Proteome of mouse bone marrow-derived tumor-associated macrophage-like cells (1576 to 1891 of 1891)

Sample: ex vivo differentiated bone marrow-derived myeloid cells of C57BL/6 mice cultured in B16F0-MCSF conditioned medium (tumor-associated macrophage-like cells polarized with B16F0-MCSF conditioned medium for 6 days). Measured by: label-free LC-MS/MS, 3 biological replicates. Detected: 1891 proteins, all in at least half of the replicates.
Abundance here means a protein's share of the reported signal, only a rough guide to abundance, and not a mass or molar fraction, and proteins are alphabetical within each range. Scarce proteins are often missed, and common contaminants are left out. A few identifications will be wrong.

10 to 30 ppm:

| symbol | name |
| --- | --- |
| Acad9 | Complex I assembly factor ACAD9, mitochondrial |
| Add1 | Alpha-adducin |
| Adk | Adenosine kinase |
| Aldh3a2 | Aldehyde dehydrogenase family 3 member A2 |
| Alox5 | Polyunsaturated fatty acid 5-lipoxygenase |
| Ampd2 | AMP deaminase 2 |
| Arsb | Arylsulfatase B |
| Atf1 | Cyclic AMP-dependent transcription factor ATF-1 |
| Atp6v0a1 | V-type proton ATPase 116 kDa subunit a 1 |
| Cad | Multifunctional protein CAD |
| Cbr3 | Carbonyl reductase [NADPH] 3 |
| Cbx1 | Chromobox protein homolog 1 |
| Cd38 | ADP-ribosyl cyclase/cyclic ADP-ribose hydrolase 1 |
| Cdk2 | Cyclin-dependent kinase 2 |
| Chchd6 | MICOS complex subunit Mic25 |
| Cmas | N-acylneuraminate cytidylyltransferase |
| Ctbp1 | C-terminal-binding protein 1 |
| Ctnnd1 | Catenin delta-1 |
| Ctps2 | CTP synthase 2 |
| Dcxr | L-xylulose reductase |
| Dnajc10 | DnaJ homolog subfamily C member 10 |
| Dnmt1 | DNA (cytosine-5)-methyltransferase 1 |
| Dpm1 | Dolichol-phosphate mannosyltransferase subunit 1 |
| Drg2 | Developmentally-regulated GTP-binding protein 2 |
| Edc4 | Enhancer of mRNA-decapping protein 4 |
| Emc1 | ER membrane protein complex subunit 1 |
| Eml6 | Echinoderm microtubule-associated protein-like 6 |
| Epx | Eosinophil peroxidase |
| Faf1 | FAS-associated factor 1 |
| Fam107b | Protein FAM107B |
| Fen1 | Flap endonuclease 1 |
| Fis1 | Mitochondrial fission 1 protein |
| Fnbp1 | Formin-binding protein 1 |
| Fpr1 | fMet-Leu-Phe receptor |
| Fpr2 | Formyl peptide receptor 2 |
| Frg1 | Protein FRG1 |
| Gbe1 | 1,4-alpha-glucan-branching enzyme |
| Gga1 | ADP-ribosylation factor-binding protein GGA1 |
| Grwd1 | Glutamate-rich WD repeat-containing protein 1 |
| Gyg1 | Glycogenin-1 |
| Hsdl1 | Inactive hydroxysteroid dehydrogenase-like protein 1 |
| Ifi35 | Interferon-induced 35 kDa protein homolog |
| Ifitm1 | Interferon-induced transmembrane protein 1 |
| Ikbkb | Inhibitor of nuclear factor kappa-B kinase subunit beta |
| Impa2 | Inositol monophosphatase 2 |
| Iqgap2 | Ras GTPase-activating-like protein IQGAP2 |
| Itga6 | Integrin alpha-6 |
| Itgal | Integrin alpha-L |
| Letm1 | Mitochondrial proton/calcium exchanger protein |
| Lig1 | DNA ligase 1 |
| Luc7l3 | Luc7-like protein 3 |
| Magt1 | Dolichyl-diphosphooligosaccharide--protein glycosyltransferase subunit MAGT1 |
| Marcks | Myristoylated alanine-rich C-kinase substrate |
| Mat2b | Methionine adenosyltransferase 2 subunit beta |
| Mcemp1 | Mast cell-expressed membrane protein 1 |
| Mesd | LRP chaperone MESD |
| Mpc2 | Mitochondrial pyruvate carrier 2 |
| Mpst | 3-mercaptopyruvate sulfurtransferase |
| Mrpl39 | Large ribosomal subunit protein mL39 |
| Mta1 | Metastasis-associated protein MTA1 |
| Mtarc2 | Mitochondrial amidoxime reducing component 2 |
| Myef2 | Myelin expression factor 2 |
| Nadk | NAD kinase |
| Nagpa | N-acetylglucosamine-1-phosphodiester alpha-N-acetylglucosaminidase |
| Ndufa5 | NADH dehydrogenase [ubiquinone] 1 alpha subcomplex subunit 5 |
| Ndufs2 | NADH dehydrogenase [ubiquinone] iron-sulfur protein 2, mitochondrial |
| Ndufv2 | NADH dehydrogenase [ubiquinone] flavoprotein 2, mitochondrial |
| Nes | Nestin |
| Nmral1 | NmrA-like family domain-containing protein 1 |
| Nop58 | Nucleolar protein 58 |
| Nup85 | Nuclear pore complex protein Nup85 |
| P4ha1 | Prolyl 4-hydroxylase subunit alpha-1 |
| Pccb | Propionyl-CoA carboxylase beta chain, mitochondrial |
| Pds5a | Sister chromatid cohesion protein PDS5 homolog A |
| Pfas | Phosphoribosylformylglycinamidine synthase |
| Pigk | GPI-anchor transamidase |
| Pla2g7 | Platelet-activating factor acetylhydrolase |
| Plod3 | Multifunctional procollagen lysine hydroxylase and glycosyltransferase LH3 |
| Pmfbp1 | Polyamine-modulated factor 1-binding protein 1 |
| Polr2e | DNA-directed RNA polymerases I, II, and III subunit RPABC1 |
| Postn | Periostin |
| Ppp1cc | Serine/threonine-protein phosphatase PP1-gamma catalytic subunit |
| Ppp1r21 | Protein phosphatase 1 regulatory subunit 21 |
| Ppp1r7 | Protein phosphatase 1 regulatory subunit 7 |
| Ppp2r5a | Serine/threonine-protein phosphatase 2A 56 kDa regulatory subunit alpha isoform |
| Prox1 | Prospero homeobox protein 1 |
| Prpf31 | U4/U6 small nuclear ribonucleoprotein Prp31 |
| Psmb5 | Proteasome subunit beta type-5 |
| Psmd8 | 26S proteasome non-ATPase regulatory subunit 8 |
| Ptpn11 | Tyrosine-protein phosphatase non-receptor type 11 |
| Purb | Transcriptional regulator protein Pur-beta |
| Rad50 | DNA repair protein RAD50 |
| Ranbp2 | E3 SUMO-protein ligase RanBP2 |
| Rbm25 | RNA-binding protein 25 |
| Rhoc | Rho-related GTP-binding protein RhoC |
| Rps27 | Small ribosomal subunit protein eS27 |
| Rrm2 | Ribonucleoside-diphosphate reductase subunit M2 |
| Rufy1 | RUN and FYVE domain-containing protein 1 |
| Sap18 | Histone deacetylase complex subunit SAP18 |
| Sephs1 | Selenide, water dikinase 1 |
| Sfxn3 | Sideroflexin-3 |
| Slc12a7 | Solute carrier family 12 member 7 |
| Slc27a4 | Long-chain fatty acid transport protein 4 |
| Slc4a7 | Sodium bicarbonate cotransporter 3 |
| Smarce1 | SWI/SNF-related matrix-associated actin-dependent regulator of chromatin subfamily E member 1 |
| Snrpa | U1 small nuclear ribonucleoprotein A |
| Snw1 | SNW domain-containing protein 1 |
| Srgap2 | SLIT-ROBO Rho GTPase-activating protein 2 |
| Stat3 | Signal transducer and activator of transcription 3 |
| Stfa2 | Stefin-2 |
| Suclg2 | Succinate--CoA ligase [GDP-forming] subunit beta, mitochondrial |
| Syap1 | Synapse-associated protein 1 |
| Tfrc | Transferrin receptor protein 1 |
| Thy1 | Thy-1 membrane glycoprotein |
| Tm9sf4 | Transmembrane 9 superfamily member 4 |
| Tnfaip8l2 | Tumor necrosis factor alpha-induced protein 8-like protein 2 |
| Tomm34 | Mitochondrial import receptor subunit TOM34 |
| Ttll12 | Tubulin--tyrosine ligase-like protein 12 |
| Ubxn1 | UBX domain-containing protein 1 |
| Uchl5 | Ubiquitin carboxyl-terminal hydrolase isozyme L5 |
| Ufc1 | Ubiquitin-fold modifier-conjugating enzyme 1 |
| Usp15 | Ubiquitin carboxyl-terminal hydrolase 15 |
| Usp4 | Ubiquitin carboxyl-terminal hydrolase 4 |
| Usp7 | Ubiquitin carboxyl-terminal hydrolase 7 |
| Vps45 | Vacuolar protein sorting-associated protein 45 |
| Was | Actin nucleation-promoting factor WAS |
| Washc4 | WASH complex subunit 4 |
| Xpo7 | Exportin-7 |
| Yars1 | Tyrosine--tRNA ligase, cytoplasmic |
| Zgrf1 | 5'-3' DNA helicase ZGRF1 |

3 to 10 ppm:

| gene | name |
| --- | --- |
| Abhd5 | 1-acylglycerol-3-phosphate O-acyltransferase ABHD5 |
| Acat2 | Acetyl-CoA acetyltransferase, cytosolic |
| Ada | Adenosine deaminase |
| Adgrg3 | Adhesion G protein-coupled receptor G3 |
| Ahcyl2 | Putative adenosylhomocysteinase 3 |
| Ankfy1 | Rabankyrin-5 |
| Ano6 | Anoctamin-6 |
| Arhgap25 | Rho GTPase-activating protein 25 |
| Arhgef2 | Rho guanine nucleotide exchange factor 2 |
| Arhgef6 | Rho guanine nucleotide exchange factor 6 |
| Atp5f1d | ATP synthase F(1) complex subunit delta, mitochondrial |
| Btk | Tyrosine-protein kinase BTK |
| Carhsp1 | Calcium-regulated heat stable protein 1 |
| Cast | Calpastatin |
| Cbl | E3 ubiquitin-protein ligase CBL |
| Ccdc124 | Coiled-coil domain-containing protein 124 |
| Ccdc88b | Coiled-coil domain-containing protein 88B |
| Cd2ap | CD2-associated protein |
| Cggbp1 | CGG triplet repeat-binding protein 1 |
| Chordc1 | Cysteine and histidine-rich domain-containing protein 1 |
| Chtop | Chromatin target of PRMT1 protein |
| Cmpk2 | UMP-CMP kinase 2, mitochondrial |
| Coro2a | Coronin-2A |
| Crlf3 | Cytokine receptor-like factor 3 |
| Cryzl1 | Quinone oxidoreductase-like protein 1 |
| Csnk2a2 | Casein kinase II subunit alpha' |
| Cyth4 | Cytohesin-4 |
| Dcps | m7GpppX diphosphatase |
| Ddx42 | ATP-dependent RNA helicase DDX42 |
| Dennd4c | DENN domain-containing protein 4C |
| Dnajc3 | DnaJ homolog subfamily C member 3 |
| Dync1li1 | Cytoplasmic dynein 1 light intermediate chain 1 |
| Eepd1 | Endonuclease/exonuclease/phosphatase family domain-containing protein 1 |
| Eif4a2 | Eukaryotic initiation factor 4A-II |
| Eif5 | Eukaryotic translation initiation factor 5 |
| Emc10 | ER membrane protein complex subunit 10 |
| Eml2 | Echinoderm microtubule-associated protein-like 2 |
| Eny2 | Transcription and mRNA export factor ENY2 |
| Eps15 | Epidermal growth factor receptor substrate 15 |
| Eps15l1 | Epidermal growth factor receptor substrate 15-like 1 |
| Erbin | Erbin |
| Etfdh | Electron transfer flavoprotein-ubiquinone oxidoreductase, mitochondrial |
| FAM120A | Constitutive coactivator of PPAR-gamma-like protein 1 |
| Fam136a | Protein FAM136A |
| Fgr | Tyrosine-protein kinase Fgr |
| Git1 | ARF GTPase-activating protein GIT1 |
| Gpd1l | Glycerol-3-phosphate dehydrogenase 1-like protein |
| Gsdme | Gasdermin-E |
| Gvin1 | Interferon-induced very large GTPase 1 |
| Hat1 | Histone acetyltransferase type B catalytic subunit |
| Hgs | Hepatocyte growth factor-regulated tyrosine kinase substrate |
| Hip1 | Huntingtin-interacting protein 1 |
| Hmbs | Porphobilinogen deaminase |
| Hnrnpdl | Heterogeneous nuclear ribonucleoprotein D-like |
| Hvcn1 | Voltage-gated hydrogen channel 1 |
| Ide | Insulin-degrading enzyme |
| Ifi211 | Interferon-activable protein 211 |
| Igf2bp2 | Insulin-like growth factor 2 mRNA-binding protein 2 |
| Ik | Protein Red |
| Il1r2 | Interleukin-1 receptor type 2 |
| Il1rn | Interleukin-1 receptor antagonist protein |
| Inppl1 | Phosphatidylinositol 3,4,5-trisphosphate 5-phosphatase 2 |
| Ints3 | Integrator complex subunit 3 |
| Ist1 | IST1 homolog |
| Jpt2 | Jupiter microtubule associated homolog 2 |
| Larp4b | La-related protein 4B |
| Lrrc47 | Leucine-rich repeat-containing protein 47 |
| Lsm4 | U6 snRNA-associated Sm-like protein LSm4 |
| Luc7l2 | Putative RNA-binding protein Luc7-like 2 |
| Mapre2 | Microtubule-associated protein RP/EB family member 2 |
| Mcu | Calcium uniporter protein, mitochondrial |
| Mgst1 | Microsomal glutathione S-transferase 1 |
| Mical1 | [F-actin]-monooxygenase MICAL1 |
| Mrpl13 | Large ribosomal subunit protein uL13m |
| Mrpl43 | Large ribosomal subunit protein mL43 |
| Mrps2 | Small ribosomal subunit protein uS2m |
| Mtrex | Exosome RNA helicase MTR4 |
| Mtx1 | Metaxin-1 |
| Nfkb1 | Nuclear factor NF-kappa-B p105 subunit |
| Nfkb2 | Nuclear factor NF-kappa-B p100 subunit |
| Nisch | Nischarin |
| Nmi | N-myc-interactor |
| Nomo1 | BOS complex subunit NOMO1 |
| Nqo1 | NAD(P)H dehydrogenase [quinone] 1 |
| Nt5c2 | Cytosolic purine 5'-nucleotidase |
| Ntmt1 | N-terminal Xaa-Pro-Lys N-methyltransferase 1 |
| Nuggc | Nuclear GTPase SLIP-GC |
| Nup93 | Nuclear pore complex protein Nup93 |
| Oas3 | 2'-5'-oligoadenylate synthase 3 |
| Olfm4 | Olfactomedin-4 |
| Pafah1b3 | Platelet-activating factor acetylhydrolase IB subunit alpha1 |
| Pde2a | cGMP-dependent 3',5'-cyclic phosphodiesterase |
| Pepd | Xaa-Pro dipeptidase |
| Pid1 | PTB-containing, cubilin and LRP1-interacting protein |
| Pik3cg | Phosphatidylinositol 4,5-bisphosphate 3-kinase catalytic subunit gamma isoform |
| Pik3r1 | Phosphatidylinositol 3-kinase regulatory subunit alpha |
| Plaa | Phospholipase A-2-activating protein |
| Plod1 | Procollagen-lysine,2-oxoglutarate 5-dioxygenase 1 |
| Ppp1r9b | Neurabin-2 |
| Prkaa1 | 5'-AMP-activated protein kinase catalytic subunit alpha-1 |
| Prpf4 | U4/U6 small nuclear ribonucleoprotein Prp4 |
| Prrc1 | Protein PRRC1 |
| Pura | Transcriptional activator protein Pur-alpha |
| Pxn | Paxillin |
| Rab10 | Ras-related protein Rab-10 |
| Rab3gap2 | Rab3 GTPase-activating protein non-catalytic subunit |
| Rbm10 | RNA-binding protein 10 |
| Rbm15 | RNA-binding protein 15 |
| Rbm17 | Splicing factor 45 |
| Rdh11 | Retinol dehydrogenase 11 |
| Rexo2 | Oligoribonuclease, mitochondrial |
| Rgl2 | Ral guanine nucleotide dissociation stimulator-like 2 |
| Rock1 | Rho-associated protein kinase 1 |
| Rpap1 | RNA polymerase II-associated protein 1 |
| Rpia | Ribose-5-phosphate isomerase |
| Rpl14 | Large ribosomal subunit protein eL14 |
| Rpl36 | Large ribosomal subunit protein eL36 |
| Rragd | Ras-related GTP-binding protein D |
| S100a13 | Protein S100-A13 |
| Safb2 | Scaffold attachment factor B2 |
| Sec23ip | SEC23-interacting protein |
| Sec63 | Translocation protein SEC63 homolog |
| Septin6 | Septin-6 |
| Sh3pxd2b | SH3 and PX domain-containing protein 2B |
| Shmt1 | Serine hydroxymethyltransferase, cytosolic |
| Sirt2 | NAD-dependent protein deacetylase sirtuin-2 |
| Smarca4 | SWI/SNF-related matrix-associated actin-dependent regulator of chromatin subfamily A member 4 |
| Smpdl3b | Acid sphingomyelinase-like phosphodiesterase 3b |
| Snrnp40 | U5 small nuclear ribonucleoprotein 40 kDa protein |
| Sort1 | Sortilin |
| Sphk2 | Sphingosine kinase 2 |
| Ssrp1 | FACT complex subunit SSRP1 |
| Stx4 | Syntaxin-4 |
| Stxbp5 | Syntaxin-binding protein 5 |
| Sub1 | Activated RNA polymerase II transcriptional coactivator p15 |
| Svil | Supervillin |
| Taok1 | Serine/threonine-protein kinase TAO1 |
| Tap1 | Antigen peptide transporter 1 |
| Tbxas1 | Thromboxane-A synthase |
| Tlr13 | Toll-like receptor 13 |
| Tm9sf2 | Transmembrane 9 superfamily member 2 |
| Tmx3 | Protein disulfide-isomerase TMX3 |
| Tsfm | Elongation factor Ts, mitochondrial |
| Tsg101 | Tumor susceptibility gene 101 protein |
| Txndc12 | Thioredoxin domain-containing protein 12 |
| U2surp | U2 snRNP-associated SURP motif-containing protein |
| Urod | Uroporphyrinogen decarboxylase |
| Washc5 | WASH complex subunit 5 |
| Wdr5 | WD repeat-containing protein 5 |
| Yme1l1 | ATP-dependent zinc metalloprotease YME1L1 |
| Zc3h15 | Zinc finger CCCH domain-containing protein 15 |

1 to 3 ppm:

| gene name | name |
| --- | --- |
| Aco1 | Cytoplasmic aconitate hydratase |
| Acp3 | Prostatic acid phosphatase |
| Anln | Anillin |
| Arhgap30 | Rho GTPase-activating protein 30 |
| Bod1l | Biorientation of chromosomes in cell division protein 1-like 1 |
| Cep78 | Centrosomal protein of 78 kDa |
| Cnksr2 | Connector enhancer of kinase suppressor of ras 2 |
| Dok3 | Docking protein 3 |
| Fam50a | Protein FAM50A |
| Gbp3 | Guanylate-binding protein 3 |
| Idua | Alpha-L-iduronidase |
| Ikzf1 | DNA-binding protein Ikaros |
| Larp1 | La-related protein 1 |
| Map2k3 | Dual specificity mitogen-activated protein kinase kinase 3 |
| Mapkapk2 | MAP kinase-activated protein kinase 2 |
| Mvd | Diphosphomevalonate decarboxylase |
| Nit1 | Deaminated glutathione amidase |
| Osbp | Oxysterol-binding protein 1 |
| Papss2 | Bifunctional 3'-phosphoadenosine 5'-phosphosulfate synthase 2 |
| Pdcd11 | Protein RRP5 homolog |
| Pgs1 | CDP-diacylglycerol--glycerol-3-phosphate 3-phosphatidyltransferase, mitochondrial |
| Ptgr3 | Prostaglandin reductase-3 |
| Ranbp3 | Ran-binding protein 3 |
| Ripk3 | Receptor-interacting serine/threonine-protein kinase 3 |
| Rpe | Ribulose-phosphate 3-epimerase |
| Syne3 | Nesprin-3 |
| Trim25 | E3 ubiquitin/ISG15 ligase TRIM25 |
| Tyrp1 | 5,6-dihydroxyindole-2-carboxylic acid oxidase |
| Usp8 | Ubiquitin carboxyl-terminal hydrolase 8 |
| Wbp11 | WW domain-binding protein 11 |

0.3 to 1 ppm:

| gene name | description |
| --- | --- |
| Bst1 | ADP-ribosyl cyclase/cyclic ADP-ribose hydrolase 2 |
| Dst | Dystonin |
| Hsph1 | Heat shock protein 105 kDa |
| Ppp4r1 | Serine/threonine-protein phosphatase 4 regulatory subunit 1 |

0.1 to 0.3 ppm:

| gene name | protein name |
| --- | --- |
| Top1 | DNA topoisomerase 1 |